# SMCHD1 (Structural maintenance of chromosomes flexible hinge domain containing 1) in Bos taurus [F6RF21]

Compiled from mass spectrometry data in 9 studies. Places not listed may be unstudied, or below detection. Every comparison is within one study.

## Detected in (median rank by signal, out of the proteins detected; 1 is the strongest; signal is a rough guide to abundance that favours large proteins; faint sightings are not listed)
- peripheral blood lymphocytes [no. 360 of 1900 (1 study)]
- granulosa cells [no. 900 of 4100 (1 study)]
- MDBK cells [no. 1100 of 3100 (1 study)]
- blastocyst [no. 1000 of 2200 (2 studies, 740 to 1300)]
- MDBK cells (Bos taurus with Caprine alphaherpesvirus 1) [no. 1300 of 3100 (1 study)]
- anterior pituitary [no. 1600 of 3800 (1 study)]
- arcuate nucleus [no. 1700 of 4300 (1 study)]
- myoblasts [no. 2200 of 4800 (1 study)]
- testis [no. 2100 of 4400 (1 study)]